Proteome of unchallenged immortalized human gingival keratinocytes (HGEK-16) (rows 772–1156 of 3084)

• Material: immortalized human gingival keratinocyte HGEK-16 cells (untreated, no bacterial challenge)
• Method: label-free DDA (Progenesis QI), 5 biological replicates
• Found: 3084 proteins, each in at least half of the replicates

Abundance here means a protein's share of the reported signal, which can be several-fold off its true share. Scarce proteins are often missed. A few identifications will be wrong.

772. UBQLN1 (Ubiquilin-1): 170 ppm
773. TAX1BP3 (Tax1-binding protein 3): 170 ppm
774. DNAJA1 (DnaJ homolog subfamily A member 1): 170 ppm
775. ACAT1/CCDC87 (Acetyl-CoA acetyltransferase, mitochondrial): 160 ppm
776. TFRC (Transferrin receptor protein 1): 160 ppm
777. HNRNPUL1 (Heterogeneous nuclear ribonucleoprotein U-like protein 1): 160 ppm
778. TXNL1 (Thioredoxin-like protein 1): 160 ppm
779. SRSF9 (Serine/arginine-rich splicing factor 9): 160 ppm
780. PRMT1/PRMT8 (Protein arginine N-methyltransferase 1): 160 ppm
781. LTA4H (Leukotriene A-4 hydrolase): 160 ppm
782. COX7A2 (Cytochrome c oxidase subunit 7A2, mitochondrial): 160 ppm
783. SF3B1 (Splicing factor 3B subunit 1): 160 ppm
784. HMGN1 (Non-histone chromosomal protein HMG-14): 160 ppm
785. TRAP1 (Heat shock protein 75 kDa, mitochondrial): 160 ppm
786. CYB5R3 (NADH-cytochrome b5 reductase 3): 160 ppm
787. SARS1 (Serine--tRNA ligase, cytoplasmic): 160 ppm
788. FUBP3 (Far upstream element-binding protein 3): 160 ppm
789. PSMD12 (26S proteasome non-ATPase regulatory subunit 12): 160 ppm
790. SNRPA (U1 small nuclear ribonucleoprotein A): 160 ppm
791. ATP1B1 (Sodium/potassium-transporting ATPase subunit beta-1): 160 ppm
792. CACYBP (Calcyclin-binding protein): 160 ppm
793. FKBP5 (Peptidyl-prolyl cis-trans isomerase FKBP5): 160 ppm
794. PGRMC2 (Membrane-associated progesterone receptor component 2): 160 ppm
795. UGP2 (UTP--glucose-1-phosphate uridylyltransferase): 160 ppm
796. LAP3 (Cytosol aminopeptidase): 160 ppm
797. FARSB (Phenylalanine--tRNA ligase beta subunit): 160 ppm
798. SRSF4 (Serine/arginine-rich splicing factor 4): 160 ppm
799. STT3A (Dolichyl-diphosphooligosaccharide--protein glycosyltransferase subunit STT3A): 160 ppm
800. IGF2BP3 (Insulin-like growth factor 2 mRNA-binding protein 3): 160 ppm
801. PFDN1 (Prefoldin subunit 1): 160 ppm
802. USP5 (Ubiquitin carboxyl-terminal hydrolase 5): 160 ppm
803. RAB18 (Ras-related protein Rab-18): 160 ppm
804. LRPPRC (Leucine-rich PPR motif-containing protein, mitochondrial): 160 ppm
805. SDHA (Succinate dehydrogenase [ubiquinone] flavoprotein subunit, mitochondrial): 160 ppm
806. IARS1 (Isoleucine--tRNA ligase, cytoplasmic): 160 ppm
807. UCHL1 (Ubiquitin carboxyl-terminal hydrolase isozyme L1): 160 ppm
808. AIMP2 (Aminoacyl tRNA synthase complex-interacting multifunctional protein 2): 160 ppm
809. VPS4B (Vacuolar protein sorting-associated protein 4B): 160 ppm
810. DHX15 (ATP-dependent RNA helicase DHX15): 160 ppm
811. USP14 (Ubiquitin carboxyl-terminal hydrolase 14): 160 ppm
812. BOLA2 (BolA-like protein 2): 160 ppm
813. PNP (Purine nucleoside phosphorylase): 160 ppm
814. ANP32B (Acidic leucine-rich nuclear phosphoprotein 32 family member B): 150 ppm
815. PITPNB (Phosphatidylinositol transfer protein beta isoform): 150 ppm
816. PBDC1 (Protein PBDC1): 150 ppm
817. NEDD8-MDP1 (NEDD8-MDP1 readthrough): 150 ppm
818. CPNE1 (Copine-1): 150 ppm
819. EIF4A3 (Eukaryotic initiation factor 4A-III): 150 ppm
820. TIMM9 (Mitochondrial import inner membrane translocase subunit Tim9): 150 ppm
821. BAG3 (BAG family molecular chaperone regulator 3): 150 ppm
822. BUB3 (Mitotic checkpoint protein BUB3): 150 ppm
823. RAP1GDS1 (Rap1 GTPase-GDP dissociation stimulator 1): 150 ppm
824. ARCN1 (Coatomer subunit delta): 150 ppm
825. ARPC1B (Actin-related protein 2/3 complex subunit 1B): 150 ppm
826. CAPN2 (Calpain-2 catalytic subunit): 150 ppm
827. CAD (Multifunctional protein CAD): 150 ppm
828. ANXA11 (Annexin A11): 150 ppm
829. EIF3F (Eukaryotic translation initiation factor 3 subunit F): 150 ppm
830. TACSTD2 (Tumor-associated calcium signal transducer 2): 150 ppm
831. CALD1 (Caldesmon): 150 ppm
832. PSMD2 (26S proteasome non-ATPase regulatory subunit 2): 150 ppm
833. CBX1 (Chromobox protein homolog 1): 150 ppm
834. DSG2 (Desmoglein-2): 150 ppm
835. XPO1 (Exportin-1): 150 ppm
836. RALY (RNA-binding protein Raly): 150 ppm
837. VBP1 (Prefoldin subunit 3): 150 ppm
838. SRRM2 (Serine/arginine repetitive matrix protein 2): 150 ppm
839. EPHA2 (Ephrin type-A receptor 2): 150 ppm
840. GCSH (Glycine cleavage system H protein, mitochondrial): 150 ppm
841. CLTA (Clathrin light chain A): 150 ppm
842. LAMP2 (Lysosome-associated membrane glycoprotein 2): 150 ppm
843. GRPEL1 (GrpE protein homolog 1, mitochondrial): 150 ppm
844. MCM3 (DNA replication licensing factor MCM3): 150 ppm
845. HK1 (Hexokinase-1): 150 ppm
846. DDX46 (Probable ATP-dependent RNA helicase DDX46): 150 ppm
847. PPT1 (Palmitoyl-protein thioesterase 1): 150 ppm
848. BCCIP (BRCA2 and CDKN1A-interacting protein): 150 ppm
849. LRRFIP1 (Leucine-rich repeat flightless-interacting protein 1): 150 ppm
850. CDK1 (Cyclin-dependent kinase 1): 150 ppm
851. SFXN1 (Sideroflexin-1): 150 ppm
852. NDUFB11 (NADH dehydrogenase [ubiquinone] 1 beta subcomplex subunit 11, mitochondrial): 150 ppm
853. UGGT1 (UDP-glucose:glycoprotein glucosyltransferase 1): 150 ppm
854. EMD (Emerin): 150 ppm
855. TPD52 (Tumor protein D52): 150 ppm
856. AK1 (Adenylate kinase isoenzyme 1): 150 ppm
857. PSMD11 (26S proteasome non-ATPase regulatory subunit 11): 140 ppm
858. MARS1 (Methionine--tRNA ligase, cytoplasmic): 140 ppm
859. UBE2V2 (Ubiquitin-conjugating enzyme E2 variant 2): 140 ppm
860. MGST3 (Glutathione S-transferase 3, mitochondrial): 140 ppm
861. ANXA8L1 (Annexin A8-like protein 1): 140 ppm
862. EIF3E (Eukaryotic translation initiation factor 3 subunit E): 140 ppm
863. PPP2R2A (Serine/threonine-protein phosphatase 2A 55 kDa regulatory subunit B alpha isoform): 140 ppm
864. FKBP9 (Peptidyl-prolyl cis-trans isomerase FKBP9): 140 ppm
865. SLC1A5 (Neutral amino acid transporter B(0)): 140 ppm
866. IMMT (MICOS complex subunit MIC60): 140 ppm
867. PSME3 (Proteasome activator complex subunit 3): 140 ppm
868. RHOC (Rho-related GTP-binding protein RhoC): 140 ppm
869. EFTUD2 (116 kDa U5 small nuclear ribonucleoprotein component): 140 ppm
870. SEPTIN7 (Septin-7): 140 ppm
871. LAMTOR5 (Ragulator complex protein LAMTOR5): 140 ppm
872. ANP32E (Acidic leucine-rich nuclear phosphoprotein 32 family member E): 140 ppm
873. RBM39 (RNA-binding protein 39): 140 ppm
874. BTF3L4 (Transcription factor BTF3 homolog 4): 140 ppm
875. MYO1C (Unconventional myosin-Ic): 140 ppm
876. UGDH (UDP-glucose 6-dehydrogenase): 140 ppm
877. NUP62 (Nuclear pore glycoprotein p62): 140 ppm
878. CD81 (CD81 antigen): 140 ppm
879. PSMA2 (Proteasome subunit alpha type-2): 140 ppm
880. TAF15 (TATA-binding protein-associated factor 2N): 140 ppm
881. FAM49B (Protein FAM49B): 140 ppm
882. PSME2 (Proteasome activator complex subunit 2): 140 ppm
883. IPO7 (Importin-7): 140 ppm
884. AGPS (Alkyldihydroxyacetonephosphate synthase, peroxisomal): 140 ppm
885. ATP6V1B2 (V-type proton ATPase subunit B, brain isoform): 140 ppm
886. DFFA (DNA fragmentation factor subunit alpha): 140 ppm
887. CAST (Calpastatin): 140 ppm
888. AKR1A1 (Aldo-keto reductase family 1 member A1): 140 ppm
889. IFIT3 (Interferon-induced protein with tetratricopeptide repeats 3): 140 ppm
890. CMPK1 (UMP-CMP kinase): 140 ppm
891. TOM1 (Target of Myb1 membrane trafficking protein): 140 ppm
892. NPM3 (Nucleoplasmin-3): 140 ppm
893. SPTLC1 (Serine palmitoyltransferase 1): 140 ppm
894. ME2 (NAD-dependent malic enzyme, mitochondrial): 140 ppm
895. NDUFA4 (Cytochrome c oxidase subunit NDUFA4): 140 ppm
896. EIF3A (Eukaryotic translation initiation factor 3 subunit A): 140 ppm
897. DNAJC8 (DnaJ homolog subfamily C member 8): 140 ppm
898. MT-CO2 (Cytochrome c oxidase subunit 2): 140 ppm
899. DDOST (Dolichyl-diphosphooligosaccharide--protein glycosyltransferase 48 kDa subunit): 140 ppm
900. AHSA1 (Activator of 90 kDa heat shock protein ATPase homolog 1): 140 ppm
901. TMEM165 (Putative divalent cation/proton antiporter TMEM165): 140 ppm
902. HSD17B4 (Peroxisomal multifunctional enzyme type 2): 140 ppm
903. CORO1B (Coronin-1B): 140 ppm
904. ARF4 (ADP-ribosylation factor 4): 140 ppm
905. LARP1 (La-related protein 1): 140 ppm
906. ACAA2 (3-ketoacyl-CoA thiolase, mitochondrial): 140 ppm
907. CCDC58 (Coiled-coil domain-containing protein 58): 140 ppm
908. PRPF8 (Pre-mRNA-processing-splicing factor 8): 140 ppm
909. SARG (Specifically androgen-regulated gene protein): 140 ppm
910. RAE1 (mRNA export factor RAE1): 140 ppm
911. CTSC (Dipeptidyl peptidase 1): 140 ppm
912. RTRAF (RNA transcription, translation and transport factor protein): 130 ppm
913. PFDN4 (Prefoldin subunit 4): 130 ppm
914. HSD17B12 (Very-long-chain 3-oxoacyl-CoA reductase): 130 ppm
915. PEF1 (Peflin): 130 ppm
916. SLC38A2 (Sodium-coupled neutral amino acid symporter 2): 130 ppm
917. TOMM34 (Mitochondrial import receptor subunit TOM34): 130 ppm
918. DAD1 (Dolichyl-diphosphooligosaccharide--protein glycosyltransferase subunit DAD1): 130 ppm
919. SYPL1 (Synaptophysin-like protein 1): 130 ppm
920. GANAB (Neutral alpha-glucosidase AB): 130 ppm
921. MCM4 (DNA replication licensing factor MCM4): 130 ppm
922. DNM1L (Dynamin-1-like protein): 130 ppm
923. UBXN1 (UBX domain-containing protein 1): 130 ppm
924. RSL1D1 (Ribosomal L1 domain-containing protein 1): 130 ppm
925. GGCT (Gamma-glutamylcyclotransferase): 130 ppm
926. NUP93 (Nuclear pore complex protein Nup93): 130 ppm
927. KPNA3 (Importin subunit alpha-4): 130 ppm
928. FAM129B (Niban-like protein 1): 130 ppm
929. PTRHD1 (Putative peptidyl-tRNA hydrolase PTRHD1): 130 ppm
930. LAMA3 (Laminin subunit alpha-3): 130 ppm
931. EIF4EBP1 (Eukaryotic translation initiation factor 4E-binding protein 1): 130 ppm
932. SPCS1 (Signal peptidase complex subunit 1): 130 ppm
933. PPP1R18 (Phostensin): 130 ppm
934. EIF4E (Eukaryotic translation initiation factor 4E): 130 ppm
935. NOP56 (Nucleolar protein 56): 130 ppm
936. ITGA3 (Integrin alpha-3): 130 ppm
937. SF3B2 (Splicing factor 3B subunit 2): 130 ppm
938. RAP1B (Ras-related protein Rap-1b): 130 ppm
939. SSBP1 (Single-stranded DNA-binding protein, mitochondrial): 130 ppm
940. MCM2 (DNA replication licensing factor MCM2): 130 ppm
941. MARCKSL1 (MARCKS-related protein): 130 ppm
942. RPL22 (Large ribosomal subunit protein eL22): 130 ppm
943. SF1 (Splicing factor 1): 130 ppm
944. H1-10 (Histone H1.10): 130 ppm
945. CTBP2 (C-terminal-binding protein 2): 130 ppm
946. ANXA6 (Annexin A6): 130 ppm
947. PABPN1 (Polyadenylate-binding protein 2): 130 ppm
948. ARPC4 (Actin-related protein 2/3 complex subunit 4): 130 ppm
949. TGFBI (Transforming growth factor-beta-induced protein ig-h3): 130 ppm
950. EIF3C (Eukaryotic translation initiation factor 3 subunit C): 130 ppm
951. LRRC47 (Leucine-rich repeat-containing protein 47): 130 ppm
952. CLINT1 (Clathrin interactor 1): 120 ppm
953. PSMB5 (Proteasome subunit beta type-5): 120 ppm
954. ARPP19 (cAMP-regulated phosphoprotein 19): 120 ppm
955. PTGES (Prostaglandin E synthase): 120 ppm
956. KIF5B (Kinesin-1 heavy chain): 120 ppm
957. CSNK2B (Casein kinase II subunit beta): 120 ppm
958. XRN2 (5'-3' exoribonuclease 2): 120 ppm
959. SERPINB1 (Leukocyte elastase inhibitor): 120 ppm
960. GMPS (GMP synthase [glutamine-hydrolyzing]): 120 ppm
961. ATP6V1A (V-type proton ATPase catalytic subunit A): 120 ppm
962. MCM6 (DNA replication licensing factor MCM6): 120 ppm
963. NIT2 (Omega-amidase NIT2): 120 ppm
964. RDX (Radixin): 120 ppm
965. PSMD6 (26S proteasome non-ATPase regulatory subunit 6): 120 ppm
966. AP1B1 (AP-1 complex subunit beta-1): 120 ppm
967. CRYBG1 (Beta/gamma crystallin domain-containing protein 1): 120 ppm
968. CCAR2 (Cell cycle and apoptosis regulator protein 2): 120 ppm
969. RCC2 (Protein RCC2): 120 ppm
970. SLIRP (SRA stem-loop-interacting RNA-binding protein, mitochondrial): 120 ppm
971. UPF1 (Regulator of nonsense transcripts 1): 120 ppm
972. MYBBP1A (Myb-binding protein 1A): 120 ppm
973. RBM14 (RNA-binding protein 14): 120 ppm
974. ABCE1 (ATP-binding cassette sub-family E member 1): 120 ppm
975. PRMT5 (Protein arginine N-methyltransferase 5): 120 ppm
976. PPM1G (Protein phosphatase 1G): 120 ppm
977. OR1M1 (Olfactory receptor 1M1): 120 ppm
978. VAMP8 (Vesicle-associated membrane protein 8): 120 ppm
979. PDHB (Pyruvate dehydrogenase E1 component subunit beta, mitochondrial): 120 ppm
980. SRP14 (Signal recognition particle 14 kDa protein): 120 ppm
981. OLA1 (Obg-like ATPase 1): 120 ppm
982. PDLIM2 (PDZ and LIM domain protein 2): 120 ppm
983. KPNA2 (Importin subunit alpha-1): 120 ppm
984. PGLS (6-phosphogluconolactonase): 120 ppm
985. CAB39 (Calcium-binding protein 39): 120 ppm
986. STAU1 (Double-stranded RNA-binding protein Staufen homolog 1): 120 ppm
987. IMPDH2 (Inosine-5'-monophosphate dehydrogenase 2): 120 ppm
988. EIF4B (Eukaryotic translation initiation factor 4B): 120 ppm
989. ACTL6A (Actin-like protein 6A): 120 ppm
990. RPL32 (Large ribosomal subunit protein eL32): 120 ppm
991. SAE1 (SUMO-activating enzyme subunit 1): 120 ppm
992. MTDH (Protein LYRIC): 120 ppm
993. BCAS2 (Pre-mRNA-splicing factor SPF27): 120 ppm
994. ANXA4 (Annexin A4): 120 ppm
995. TMX1 (Thioredoxin-related transmembrane protein 1): 120 ppm
996. KRT13 (Keratin, type I cytoskeletal 13): 120 ppm
997. RPL37A (Large ribosomal subunit protein eL43): 120 ppm
998. DIAPH1 (Protein diaphanous homolog 1): 120 ppm
999. SEC13 (Protein SEC13 homolog): 120 ppm
1000. SMNDC1 (Survival of motor neuron-related-splicing factor 30): 120 ppm
1001. ATP6V1F (V-type proton ATPase subunit F): 120 ppm
1002. KTN1 (Kinectin): 120 ppm
1003. VTA1 (Vacuolar protein sorting-associated protein VTA1 homolog): 120 ppm
1004. ITGA5 (Integrin alpha-5): 120 ppm
1005. SUMO1 (Small ubiquitin-related modifier 1): 120 ppm
1006. NMT1 (Glycylpeptide N-tetradecanoyltransferase 1): 120 ppm
1007. RPA2 (Replication protein A 32 kDa subunit): 120 ppm
1008. PEA15 (Astrocytic phosphoprotein PEA-15): 120 ppm
1009. H3BN98 (40S ribosomal protein S15a): 120 ppm
1010. SPCS2 (Signal peptidase complex subunit 2): 120 ppm
1011. PHPT1 (14 kDa phosphohistidine phosphatase): 120 ppm
1012. TPR/PCM1 (Nucleoprotein TPR): 120 ppm
1013. DYNLL1 (Dynein light chain 1, cytoplasmic): 110 ppm
1014. FAF2 (FAS-associated factor 2): 110 ppm
1015. PFKP (ATP-dependent 6-phosphofructokinase, platelet type): 110 ppm
1016. AIFM1 (Apoptosis-inducing factor 1, mitochondrial): 110 ppm
1017. ADSS2 (Adenylosuccinate synthetase isozyme 2): 110 ppm
1018. GCLC (Glutamate--cysteine ligase catalytic subunit): 110 ppm
1019. RGS10 (Regulator of G-protein signaling 10): 110 ppm
1020. ZYX (Zyxin): 110 ppm
1021. ITGAV (Integrin alpha-V): 110 ppm
1022. SNAP23 (Synaptosomal-associated protein 23): 110 ppm
1023. DCTPP1 (dCTP pyrophosphatase 1): 110 ppm
1024. CAV2 (Caveolin-2): 110 ppm
1025. TIMM13 (Mitochondrial import inner membrane translocase subunit Tim13): 110 ppm
1026. TMCO1 (Calcium load-activated calcium channel): 110 ppm
1027. TFAM (Transcription factor A, mitochondrial): 110 ppm
1028. TRIM25 (E3 ubiquitin/ISG15 ligase TRIM25): 110 ppm
1029. ALDH3A2 (Aldehyde dehydrogenase family 3 member A2): 110 ppm
1030. MAP2K1 (Dual specificity mitogen-activated protein kinase kinase 1): 110 ppm
1031. NUCB2 (Nucleobindin-2): 110 ppm
1032. SRRT (Serrate RNA effector molecule homolog): 110 ppm
1033. ADK (Adenosine kinase): 110 ppm
1034. COPB2 (Coatomer subunit beta'): 110 ppm
1035. GALNT2 (Polypeptide N-acetylgalactosaminyltransferase 2): 110 ppm
1036. ALDH18A1 (Delta-1-pyrroline-5-carboxylate synthase): 110 ppm
1037. KPNA6 (Importin subunit alpha-7): 110 ppm
1038. SRP72 (Signal recognition particle subunit SRP72): 110 ppm
1039. SUCLA2 (Succinate--CoA ligase [ADP-forming] subunit beta, mitochondrial): 110 ppm
1040. EIF4G2 (Eukaryotic translation initiation factor 4 gamma 2): 110 ppm
1041. FXR1 (RNA-binding protein FXR1): 110 ppm
1042. TOR1AIP1 (Torsin-1A-interacting protein 1): 110 ppm
1043. ARPC2 (Actin-related protein 2/3 complex subunit 2): 110 ppm
1044. CAPZA2 (F-actin-capping protein subunit alpha-2): 110 ppm
1045. TMEM205 (Transmembrane protein 205): 110 ppm
1046. EIF2A (Eukaryotic translation initiation factor 2A): 110 ppm
1047. STK24 (Serine/threonine-protein kinase 24): 110 ppm
1048. PYCARD (Apoptosis-associated speck-like protein containing a CARD): 110 ppm
1049. ITGA2 (Integrin alpha-2): 110 ppm
1050. NUCKS1 (Nuclear ubiquitous casein and cyclin-dependent kinase substrate 1): 110 ppm
1051. ACTBL2 (Beta-actin-like protein 2): 110 ppm
1052. SNRNP70 (U1 small nuclear ribonucleoprotein 70 kDa): 110 ppm
1053. GART (Trifunctional purine biosynthetic protein adenosine-3): 110 ppm
1054. IDH2 (Isocitrate dehydrogenase [NADP], mitochondrial): 110 ppm
1055. CYB5R1 (NADH-cytochrome b5 reductase 1): 110 ppm
1056. POLE3 (DNA polymerase epsilon subunit 3): 110 ppm
1057. GORASP2 (Golgi reassembly-stacking protein 2): 110 ppm
1058. CLNS1A (Methylosome subunit pICln): 110 ppm
1059. TCOF1 (Treacle protein): 110 ppm
1060. IGF2BP2 (Insulin-like growth factor 2 mRNA-binding protein 2): 110 ppm
1061. RHOG (Rho-related GTP-binding protein RhoG): 110 ppm
1062. SF3B4 (Splicing factor 3B subunit 4): 110 ppm
1063. DECR1 (2,4-dienoyl-CoA reductase [(3E)-enoyl-CoA-producing], mitochondrial): 110 ppm
1064. SMC4 (Structural maintenance of chromosomes protein 4): 110 ppm
1065. MCM7 (DNA replication licensing factor MCM7): 110 ppm
1066. RTN3 (Reticulon-3): 110 ppm
1067. AP2B1 (AP-2 complex subunit beta): 110 ppm
1068. PSAT1 (Phosphoserine aminotransferase): 110 ppm
1069. HEBP1 (Heme-binding protein 1): 110 ppm
1070. PSMB7 (Proteasome subunit beta type-7): 100 ppm
1071. CHCHD3 (MICOS complex subunit MIC19): 100 ppm
1072. EHD4 (EH domain-containing protein 4): 100 ppm
1073. IDI1 (Isopentenyl-diphosphate Delta-isomerase 1): 100 ppm
1074. ATXN2L (Ataxin-2-like protein): 100 ppm
1075. CD47 (Leukocyte surface antigen CD47): 100 ppm
1076. CAMK2D (Calcium/calmodulin-dependent protein kinase type II subunit delta): 100 ppm
1077. RAB6A (Ras-related protein Rab-6A): 100 ppm
1078. PSPC1 (Paraspeckle component 1): 100 ppm
1079. CIAPIN1 (Anamorsin): 100 ppm
1080. PALLD (Palladin): 100 ppm
1081. ATP5ME (ATP synthase F(0) complex subunit e, mitochondrial): 100 ppm
1082. ATP5MD (Up-regulated during skeletal muscle growth protein 5): 100 ppm
1083. SELENOF (Selenoprotein F): 100 ppm
1084. EDF1 (Endothelial differentiation-related factor 1): 100 ppm
1085. SAR1A (Small COPII coat GTPase SAR1A): 100 ppm
1086. TNKS1BP1 (182 kDa tankyrase-1-binding protein): 100 ppm
1087. SNX2 (Sorting nexin-2): 100 ppm
1088. EIF3K (Eukaryotic translation initiation factor 3 subunit K): 100 ppm
1089. TNPO1 (Transportin-1): 100 ppm
1090. ALDH9A1 (4-trimethylaminobutyraldehyde dehydrogenase): 100 ppm
1091. DYNC1LI2 (Cytoplasmic dynein 1 light intermediate chain 2): 100 ppm
1092. MTA2 (Metastasis-associated protein MTA2): 100 ppm
1093. NOMO1/NOMO2/NOMO3 (BOS complex subunit NOMO1): 100 ppm
1094. CNN3 (Calponin-3): 100 ppm
1095. HDAC2 (Histone deacetylase 2): 100 ppm
1096. METAP2 (Methionine aminopeptidase 2): 100 ppm
1097. SCAMP3 (Secretory carrier-associated membrane protein 3): 100 ppm
1098. IRF3 (Interferon regulatory factor 3): 100 ppm
1099. GNS (N-acetylglucosamine-6-sulfatase): 100 ppm
1100. MAT2B (Methionine adenosyltransferase 2 subunit beta): 99 ppm
1101. BANF1 (Barrier-to-autointegration factor): 99 ppm
1102. NPLOC4 (Nuclear protein localization protein 4 homolog): 99 ppm
1103. PLOD3 (Multifunctional procollagen lysine hydroxylase and glycosyltransferase LH3): 99 ppm
1104. ATOX1 (Copper transport protein ATOX1): 99 ppm
1105. PLXNA1/PLXNA3/PLXNA4 (Plexin-A1): 99 ppm
1106. CRIP2 (Cysteine-rich protein 2): 99 ppm
1107. SBDS (Ribosome maturation protein SBDS): 98 ppm
1108. EIF3H (Eukaryotic translation initiation factor 3 subunit H): 98 ppm
1109. RPE (Ribulose-phosphate 3-epimerase): 97 ppm
1110. GNAI3 (Guanine nucleotide-binding protein G(i) subunit alpha-3): 97 ppm
1111. PSMD13 (26S proteasome non-ATPase regulatory subunit 13): 97 ppm
1112. GNAS (Guanine nucleotide-binding protein G(s) subunit alpha isoforms XLas): 97 ppm
1113. ASNA1: 97 ppm
1114. RPS27L (Ribosomal protein eS27-like): 97 ppm
1115. ENSA (Alpha-endosulfine): 96 ppm
1116. TIMM44 (Mitochondrial import inner membrane translocase subunit TIM44): 96 ppm
1117. ST13 (Hsc70-interacting protein): 96 ppm
1118. MTAP (S-methyl-5'-thioadenosine phosphorylase): 96 ppm
1119. TMED9 (Transmembrane emp24 domain-containing protein 9): 96 ppm
1120. GMFB (Glia maturation factor beta): 96 ppm
1121. SMAP (Small acidic protein): 96 ppm
1122. LMNB2 (Lamin-B2): 96 ppm
1123. HNRNPH2 (Heterogeneous nuclear ribonucleoprotein H2): 95 ppm
1124. RHOA (Transforming protein RhoA): 95 ppm
1125. RPL36AL (Ribosomal protein eL42-like): 95 ppm
1126. MYH10 (Myosin-10): 95 ppm
1127. ECHS1 (Enoyl-CoA hydratase, mitochondrial): 95 ppm
1128. TOMM40 (Mitochondrial import receptor subunit TOM40 homolog): 95 ppm
1129. TRA2B (Transformer-2 protein homolog beta): 94 ppm
1130. RRM2 (Ribonucleoside-diphosphate reductase subunit M2): 94 ppm
1131. SYNJ2BP (Synaptojanin-2-binding protein): 94 ppm
1132. GRHPR (Glyoxylate reductase/hydroxypyruvate reductase): 94 ppm
1133. DHRS7 (Dehydrogenase/reductase SDR family member 7): 94 ppm
1134. RNPEP (Aminopeptidase B): 94 ppm
1135. ERO1A (ERO1-like protein alpha): 93 ppm
1136. NDUFS6 (NADH dehydrogenase [ubiquinone] iron-sulfur protein 6, mitochondrial): 93 ppm
1137. FAM98B (Protein FAM98B): 93 ppm
1138. TOP2A (DNA topoisomerase 2-alpha): 93 ppm
1139. VASP (Vasodilator-stimulated phosphoprotein): 93 ppm
1140. EEA1 (Early endosome antigen 1): 93 ppm
1141. SWAP70 (Switch-associated protein 70): 93 ppm
1142. RABGAP1 (Rab GTPase-activating protein 1): 93 ppm
1143. SLK (STE20-like serine/threonine-protein kinase): 93 ppm
1144. PREP (Prolyl endopeptidase): 93 ppm
1145. RPL31 (Large ribosomal subunit protein eL31): 93 ppm
1146. SDC1 (Syndecan-1): 92 ppm
1147. F11R (Junctional adhesion molecule A): 92 ppm
1148. PTGR1 (Prostaglandin reductase 1): 92 ppm
1149. NUFIP2 (FMR1-interacting protein NUFIP2): 92 ppm
1150. NOLC1 (Nucleolar and coiled-body phosphoprotein 1): 92 ppm
1151. PPIL1 (Peptidyl-prolyl cis-trans isomerase-like 1): 92 ppm
1152. PFN2 (Profilin): 91 ppm
1153. HDHD5 (Haloacid dehalogenase-like hydrolase domain-containing 5): 91 ppm
1154. SDC4 (Syndecan-4): 91 ppm
1155. NPEPPS (Puromycin-sensitive aminopeptidase): 91 ppm
1156. PGAM5/REV1 (Serine/threonine-protein phosphatase PGAM5, mitochondrial): 91 ppm